At5g26280 AT5g26280/T19G15_130, Arabidopsis thaliana [AT5G26280]

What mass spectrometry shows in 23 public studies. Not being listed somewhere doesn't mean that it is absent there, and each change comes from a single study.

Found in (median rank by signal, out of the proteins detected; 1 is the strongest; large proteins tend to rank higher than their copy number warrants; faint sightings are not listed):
* root	rank 290 of 5700 (4 studies, 44 to 630)
* seedling	rank 410 of 3800 (12 studies, middle half 300 to 580)
* whole plant	rank 570 of 4600 (3 studies, 460 to 730)
* seedling (Arabidopsis thaliana with Actinacidiphila bryophytorum)	rank 480 of 2400 (1 study)
* seedling (Arabidopsis thaliana with Actinacidiphila cocklensis)	rank 520 of 2400 (1 study)

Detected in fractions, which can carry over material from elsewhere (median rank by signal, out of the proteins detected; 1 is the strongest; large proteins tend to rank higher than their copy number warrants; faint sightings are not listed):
* leaf apoplast, apoplastic fluid	rank 520 of 1800 (1 study)

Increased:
* G. diazotrophicus PAL5 volatiles (21 days) vs no volatiles, in roots of Arabidopsis thaliana seedlings: 2.1× (n=3)
* 10 mM KNO3 vs 1 mM KNO3, in Col-0 wild type, in roots of 11-day-old Arabidopsis thaliana seedlings: 2.8× (n=4)
* 10 mM KNO3 vs 1 mM KNO3, in nlp7 mutant, in roots of 11-day-old Arabidopsis thaliana seedlings: 1.9× (n=4)
* 10 mM KNO3 vs 1 mM KNO3, in anac mutant, in roots of 11-day-old Arabidopsis thaliana seedlings: 2.4× (n=3)
* 48 h vs 26 h after imbibition, in seeds of Arabidopsis thaliana Col-0: 13× (n=3)
* bpg2 mutant with heterozygous uS10c deletion vs wild type, in 3-day-old Arabidopsis thaliana seedlings: 1.6× (n=3)
* snap33-1 mutant vs wild type, in 12-day-old Arabidopsis thaliana seedlings: 1.7× (n=3)
* lincomycin vs untreated, in Col-0, in 6-day-old Arabidopsis thaliana Col-0 seedlings: 1.9× (n=3)
* proUBQ10::sfGFP-MfnG (OMY-producing) vs wild type, in shoots of 14-day-old Arabidopsis thaliana seedlings grown on MS Gelzan plates: 5.4× (n=3)
* carbon starvation vs control with carbon, in Arabidopsis thaliana Col-0 plants: 2.5× (n=4)
* carbon starvation vs control with carbon, in atg5 knockout, in Arabidopsis thaliana plants: 2.4× (n=4)
* carbon starvation vs control with carbon, in atg7 knockout, in Arabidopsis thaliana plants: 2.1× (n=4)
* carbon starvation vs control with carbon, in atg8 nine-gene mutant, in Arabidopsis thaliana plants: 1.9× (n=4)

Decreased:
* nitrogen starvation vs control with nitrogen, in atg5 knockout, in Arabidopsis thaliana plants: 4.8× (n=4)
* nitrogen starvation vs control with nitrogen, in atg7 knockout, in Arabidopsis thaliana plants: 5.3× (n=4)
* nitrogen starvation vs control with nitrogen, in atg8 nine-gene mutant, in Arabidopsis thaliana plants: 5.3× (n=4)

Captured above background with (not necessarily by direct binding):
* GFP-FREE1 pull-down vs GFP alone, in anti-GFP pull-downs from Arabidopsis thaliana seedlings: quantified only in GFP-FREE1 (n=3)